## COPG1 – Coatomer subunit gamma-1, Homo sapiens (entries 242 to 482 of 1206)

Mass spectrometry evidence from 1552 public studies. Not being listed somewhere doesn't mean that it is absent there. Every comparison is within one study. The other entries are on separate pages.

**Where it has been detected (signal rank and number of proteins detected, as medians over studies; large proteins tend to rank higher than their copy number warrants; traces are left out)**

* A549 cells (Homo sapiens with Influenza A virus): #550 of 7100 (4 studies, 390 to 1300)
* lung microvascular endothelial cells: #440 of 4600 (1 study)
* NB1 cells: #600 of 8300 (2 studies, 300 to 890)
* low-density neutrophils: #370 of 3200 (1 study)
* monocyte-derived mature dendritic cells (Homo sapiens with Human alphaherpesvirus 1): #410 of 3900 (1 study)
* KG-1a cells: #500 of 6000 (1 study)
* 1321N1 cells: #680 of 11000 (1 study)
* RPMI-8226 cells: #460 of 4900 (3 studies, 220 to 810)
* OKF6/TERT1 cells: #420 of 4100 (1 study)
* MM.1S cells: #500 of 5600 (8 studies, middle half 420 to 590)
* Hep3B2.1-7 cells: #540 of 6600 (1 study)
* pleura: #490 of 5500 (1 study)
* adipose-derived stem cells: #370 of 3100 (1 study)
* pancreatic β-like cell spheroids: #320 of 2400 (1 study)
* HBLAK cells: #330 of 2400 (1 study)
* Ewing sarcoma cells: #570 of 7300 (1 study)
* OMM2.5 cells: #380 of 3400 (1 study)
* iPSC-derived retinal pigment epithelium: #580 of 7600 (1 study)
* astrocytes (Homo sapiens with Severe acute respiratory syndrome coronavirus 2): #500 of 5600 (1 study)
* Capan-2 cells: #330 of 2400 (3 studies, 310 to 410)
* iPSC-derived midbrain progenitor cells: #550 of 6700 (1 study)
* JeKo-1 cells: #500 of 5500 (1 study)
* naive T cells: #500 of 5400 (1 study)
* A375 cells: #520 of 5800 (15 studies, middle half 400 to 750)
* SK-N-BE(2) cells (Homo sapiens with Human alphaherpesvirus 3): #510 of 5600 (1 study)
* HCT116 cells: #490 of 5100 (34 studies, middle half 430 to 640)
* CD4+ CAR-T cells: #490 of 5100 (1 study)
* HepG2 cells: #530 of 6000 (20 studies, middle half 400 to 850)
* KMS-34 cells: #470 of 4700 (1 study)
* monocytes (Homo sapiens with Zika virus): #370 of 2800 (1 study)
* SEM cells: #620 of 8100 (1 study)
* triple-negative breast cancer cells: #330 of 2300 (1 study)
* SW480 cells: #560 of 6500 (9 studies, middle half 530 to 960)
* dermal microvascular endothelial cells: #570 of 6700 (2 studies, 250 to 890)
* HUVEC-CS cells: #540 of 5900 (1 study)
* BT-474 cells: #530 of 5800 (4 studies, 280 to 920)
* mammary epithelial and breast cancer cell lines: #460 of 4300 (1 study)
* 786-O cells: #280 of 1600 (3 studies, 250 to 470)
* mature monocyte-derived dendritic cells: #430 of 3800 (1 study)
* pancreas: #420 of 3600 (6 studies, 220 to 760)
* jejunal enterocytes: #550 of 6200 (1 study)
* low-grade serous ovarian carcinoma cell lines: #520 of 5500 (1 study)
* U-87 MG cells: #510 of 5200 (4 studies, 290 to 640)
* Hs 766T cells: #350 of 2400 (2 studies, 330 to 360)
* THP-1 cells: #470 of 4400 (20 studies, middle half 350 to 670)
* 293T cells: #520 of 5400 (2 studies, 470 to 570)
* NCI-H1650 cells: #410 of 3300 (1 study)
* PLB-985 cells: #550 of 5900 (1 study)
* colorectal tumor: #450 of 4000 (5 studies, 290 to 690)
* A549 cells: #560 of 6200 (33 studies, middle half 440 to 710)
* dermal fibroblasts: #520 of 5300 (10 studies, middle half 440 to 640)
* acute myeloid leukemia cells: #470 of 4300 (1 study)
* keratinocytes: #460 of 4100 (6 studies, 250 to 620)
* colorectal cancer organoids: #490 of 4600 (4 studies, 340 to 770)
* luminal progenitor cells: #550 of 5800 (1 study)
* RPTEC/TERT1 cells: #420 of 3300 (2 studies, 400 to 430)
* bone marrow mesenchymal stromal cells: #500 of 4800 (2 studies, 170 to 840)
* VCaP cells: #570 of 6300 (2 studies, 370 to 780)
* KM12C cells: #600 of 6800 (1 study)
* HFF-1 cells (Homo sapiens with Monkeypox virus): #400 of 3000 (1 study)
* valve interstitial cells: #640 of 7600 (1 study)
* BLM cells: #640 of 7700 (1 study)
* pancreatic neuroendocrine neoplasm: #620 of 7000 (1 study)
* endometrial stromal cells: #260 of 1300 (1 study)
* liver spheroids: #450 of 3700 (2 studies, 320 to 580)
* CHLA-266 cells: #390 of 2700 (1 study)
* H1792 cells: #400 of 2900 (1 study)
* CD4+CCR6+ T cells: #520 of 5000 (1 study)
* oocytes: #320 of 1900 (1 study)
* H4 neuroglioma cells: #440 of 3500 (1 study)
* DKFZ-BT40 cells: #560 of 5600 (1 study)
* bronchial epithelial cells (Homo sapiens with Severe acute respiratory syndrome coronavirus 2): #540 of 5400 (1 study)
* OCI-AML5 cells: #570 of 5900 (1 study)
* pancreatic ductal adenocarcinoma xenograft (Homo sapiens with Mus musculus): #400 of 2800 (1 study)
* jejunal mucosa: #600 of 6400 (1 study)
* 92-1 cells: #410 of 2900 (1 study)
* activated CD4+ T cells: #440 of 3400 (1 study)
* 22Rv1 cells: #540 of 5100 (9 studies, middle half 510 to 770)
* SaOS-2 cells: #550 of 5400 (2 studies, 240 to 870)
* EOL-1 cells: #580 of 5900 (1 study)
* astrocytes (Homo sapiens with Human immunodeficiency virus 1 with Severe acute respiratory syndrome coronavirus 2): #570 of 5600 (1 study)
* SK-BR-3 cells: #570 of 5600 (3 studies, 310 to 1300)
* HAP1 cells: #640 of 7100 (11 studies, middle half 420 to 830)
* SK-MEL-147 cells: #680 of 8000 (1 study)
* breast tumor: #460 of 3700 (8 studies, middle half 350 to 580)
* A549-ACE2 cells (Homo sapiens with Severe acute respiratory syndrome coronavirus 2): #580 of 5700 (3 studies, 560 to 1200)
* SQ20B cells: #430 of 3200 (1 study)
* CFPAC-1 cells: #360 of 2200 (2 studies, 310 to 400)
* tumor pericytes: #570 of 5600 (1 study)
* SW620 cells: #540 of 5000 (6 studies, 340 to 1100)
* RCC4 cells: #610 of 6300 (1 study)
* CD34+ hematopoietic stem/progenitor cells: #640 of 7000 (1 study)
* HFE cells: #310 of 1700 (1 study)
* RMG-1 cells: #390 of 2500 (1 study)
* JJN-3 cells: #710 of 8400 (1 study)
* Mast97 cells: #720 of 8700 (1 study)
* SW48 cells: #450 of 3400 (1 study)
* HBEC3-KT cells: #530 of 4600 (1 study)
* IMR-90 cells: #670 of 7500 (1 study)
* Huh1 cells: #600 of 5900 (2 studies, 180 to 1000)
* exocrine pancreas parenchyma: #390 of 2500 (1 study)
* hippocampal graft (Homo sapiens with Mus musculus): #690 of 7600 (1 study)
* A549-ACE2 cells: #590 of 5700 (3 studies, 580 to 1100)
* U1 cells (Homo sapiens with Human immunodeficiency virus 1): #640 of 6400 (1 study)
* GSC456 glioblastoma stem cells: #660 of 7000 (1 study)
* glioma stem cells: #660 of 7000 (3 studies, 160 to 1300)
* differentiated neural progenitor cells: #610 of 5900 (1 study)
* HK-2 cells (Homo sapiens with Severe acute respiratory syndrome coronavirus 2): #520 of 4300 (1 study)
* kidney tubulointerstitium: #660 of 6800 (1 study)
* WaGa cells (Homo sapiens with Merkel cell polyomavirus): #510 of 4200 (1 study)
* synovial fibroblasts: #510 of 4100 (2 studies, 190 to 820)
* paraganglioma: #470 of 3500 (1 study)
* MAST109 cells: #750 of 8700 (1 study)
* bronchial epithelial cells (Homo sapiens with Severe acute respiratory syndrome-related coronavirus): #590 of 5400 (1 study)
* AC16 cells: #650 of 6500 (2 studies, 510 to 780)
* U2OS cells: #570 of 5000 (19 studies, middle half 340 to 830)
* LN-18 cells: #380 of 2300 (1 study)
* intestinal organoid monolayers (Homo sapiens with microbial community): #650 of 6300 (1 study)
* craniopharyngioma: #490 of 3600 (1 study)
* monocyte-derived mature dendritic cells: #510 of 3900 (1 study)
* osteoblasts: #680 of 7100 (1 study)
* decidua: #360 of 1900 (1 study)
* Caki-1 cells: #380 of 2200 (3 studies, 370 to 560)
* prostate cancer cells: #690 of 7100 (3 studies, 500 to 1100)
* HPAF-II cells: #430 of 2700 (3 studies, 380 to 460)
* CD8+ CAR-T cells: #660 of 6400 (1 study)
* HFE145 cells: #400 of 2400 (1 study)
* RD cells: #730 of 7700 (2 studies, 450 to 1000)
* aortic endothelial cells: #650 of 6100 (2 studies, 340 to 960)
* peripheral blood mononuclear cells: #640 of 5900 (5 studies, 290 to 1200)
* ECRF24 cells: #480 of 3300 (1 study)
* lymphoma cell lines: #800 of 9100 (1 study)
* cytotrophoblast progenitor cells: #450 of 2900 (1 study)
* Panc-1 cells: #630 of 5600 (8 studies, middle half 400 to 700)
* C3A cells: #490 of 3400 (1 study)
* bone marrow-derived mesenchymal stromal cells: #220 of 650 (1 study)
* bone marrow mesenchymal progenitor cells: #500 of 3500 (1 study)
* NCI-H660 cells: #820 of 9500 (1 study)
* U937 cells: #620 of 5400 (6 studies, 540 to 850)
* A431/CCKBR cells: #500 of 3500 (1 study)
* HT-1080 cells: #600 of 5000 (5 studies, 350 to 780)
* SK-N-BE(2) cells: #690 of 6600 (2 studies, 550 to 820)
* iPSC-derived neural cells: #780 of 8300 (1 study)
* ARPE-19 cells: #690 of 6600 (2 studies, 400 to 980)
* KM12SM cells: #700 of 6700 (1 study)
* PL45 cells: #430 of 2500 (1 study)
* 2102Ep cells: #480 of 3200 (1 study)
* SUIT-2 cells: #410 of 2300 (2 studies, 400 to 420)
* bile duct: #590 of 4600 (1 study)
* HT-29 cells: #730 of 7100 (6 studies, 420 to 1100)
* SNU-423 cells: #700 of 6600 (1 study)
* Flp-In T-REx 293 cells: #790 of 8300 (1 study)
* OCI-AML3 cells: #570 of 4300 (3 studies, 460 to 660)
* ERα-CALUX cells: #610 of 4700 (1 study)
* small intestine epithelium: #260 of 890 (1 study)
* hCMEC/D3 cells: #660 of 5500 (2 studies, 550 to 760)
* ileal surface epithelium: #290 of 1100 (1 study)
* nasal mucosa: #440 of 2400 (2 studies, 410 to 470)
* iPSC-derived cardiac cells: #740 of 6800 (1 study)
* iPSC-derived macrophages: #600 of 4500 (4 studies, 340 to 790)
* CD3+ T cells: #500 of 3100 (1 study)
* pancreatic tumor stroma: #400 of 1900 (1 study)
* brown adipocytes: #500 of 3100 (1 study)
* MDA-MB-231 cells: #580 of 4200 (39 studies, middle half 390 to 690)
* H441 cells: #790 of 7600 (3 studies, 610 to 890)
* SK-OV-3 cells: #600 of 4400 (4 studies, 270 to 900)
* A549 cells (Homo sapiens with Severe acute respiratory syndrome coronavirus 2): #580 of 4100 (4 studies, 440 to 1300)
* Ramos cells: #610 of 4500 (5 studies, 260 to 720)
* BT40 cells: #620 of 4600 (1 study)
* bronchial epithelial cells: #560 of 3700 (3 studies, 300 to 630)
* blood platelets: #470 of 2600 (4 studies, 160 to 820)
* CD34+ bone marrow cells: #590 of 4100 (1 study)
* kidney cortex: #630 of 4600 (2 studies, 470 to 780)
* MCF7 cells: #590 of 4100 (38 studies, middle half 340 to 840)
* NCI-H292 cells: #420 of 2000 (1 study)
* LNCaP cells: #650 of 5000 (8 studies, middle half 430 to 810)
* CHME3 cells: #570 of 3800 (1 study)
* Calu-3 cells: #800 of 7400 (2 studies, 690 to 910)
* KM12 cells: #690 of 5500 (2 studies, 680 to 700)
* T cells: #570 of 3700 (7 studies, 410 to 1300)
* endothelial colony forming cells: #850 of 8300 (1 study)
* sonicate fluid: #490 of 2700 (1 study)
* urothelial tumor cells: #570 of 3700 (1 study)
* BT12 cells: #460 of 2400 (1 study)
* bone marrow mesenchymal stem cells: #600 of 4000 (3 studies, 240 to 680)
* MUTZ-3 cells: #610 of 4200 (1 study)
* cardiac fibroblasts: #530 of 3200 (2 studies, 200 to 870)
* PNT1A cells: #690 of 5300 (1 study)
* conventional CD4+ T cells: #520 of 3000 (1 study)
* microglia: #810 of 7200 (1 study)
* Ishikawa cells: #700 of 5400 (2 studies, 600 to 790)
* HEL cells: #700 of 5500 (1 study)
* HL-60 cells: #640 of 4600 (6 studies, 390 to 940)
* LN-229 cells: #510 of 2900 (1 study)
* HPAC cells: #470 of 2400 (3 studies, 220 to 580)
* B cells: #510 of 2900 (3 studies, 290 to 1100)
* MIA PaCa-2 cells: #680 of 5100 (13 studies, middle half 550 to 1000)
* lung: #530 of 3100 (11 studies, middle half 440 to 770)
* MOLT-4 cells: #720 of 5600 (2 studies, 570 to 860)
* monocyte-derived dendritic cells: #440 of 2100 (1 study)
* infrarenal aorta: #470 of 2300 (1 study)
* astrocytes: #610 of 4000 (3 studies, 440 to 660)
* prostate: #490 of 2500 (3 studies, 330 to 1100)
* 1411H cells: #440 of 2100 (1 study)
* circulating osteoprogenitor cells: #520 of 2900 (1 study)
* PC-3 and PC-3M cells: #500 of 2600 (1 study)
* epithelium overlying fibroblastic foci: #490 of 2500 (1 study)
* nasal epithelium ALI culture (Homo sapiens with Severe acute respiratory syndrome coronavirus 2): #640 of 4300 (1 study)
* PeTa cells: #600 of 3700 (1 study)
* AGS cells: #710 of 5300 (3 studies, 630 to 1400)
* skin mast cells: #530 of 2900 (1 study)
* SNU-387 cells: #780 of 6300 (2 studies, 600 to 970)
* embryoid bodies: #840 of 7200 (1 study)
* gastric tumor tissue: #380 of 1500 (1 study)
* 3D bone model: #570 of 3300 (1 study)
* metastatic pancreatic ductal adenocarcinoma tumor: #830 of 7000 (1 study)
* monocytes: #530 of 2900 (4 studies, 400 to 1000)
* cardiac endothelial cells: #910 of 8400 (1 study)
* hepatocytes: #590 of 3500 (7 studies, 410 to 960)
* placental villi (Homo sapiens with Zika virus): #570 of 3200 (1 study)
* urothelial tumoroids: #620 of 3800 (1 study)
* liver: #680 of 4700 (21 studies, middle half 550 to 980)
* AMO-1 cells: #630 of 3900 (2 studies, 500 to 760)
* monocyte-derived macrophages: #620 of 3900 (10 studies, middle half 460 to 1000)
* blood outgrowth endothelial cells: #920 of 8300 (1 study)
* induced regulatory T cells: #590 of 3500 (1 study)
* regulatory T cells: #560 of 3100 (1 study)
* colorectal adenoma: #720 of 5200 (2 studies, 430 to 1000)
* jejunal enteroids: #830 of 6700 (1 study)
* Huh-7 Lunet cells: #520 of 2700 (1 study)
* OPM-2 cells: #910 of 8100 (1 study)
* nasal epithelium ALI culture: #660 of 4300 (1 study)
* HSMM-C3 cells: #650 of 4100 (1 study)
* AML blasts: #770 of 5800 (2 studies, 490 to 1000)
* CHP-212 cells: #440 of 1900 (1 study)
* MNT-1 cells: #770 of 5800 (2 studies, 460 to 1100)
* JSQ-3 cells: #580 of 3300 (1 study)
* MCF10A cells: #600 of 3400 (11 studies, middle half 450 to 830)
* WM-266-4 cells: #510 of 2500 (1 study)
* limbal epithelial stem cells: #660 of 4100 (1 study)
* trophectoderm-like cells: #950 of 8600 (1 study)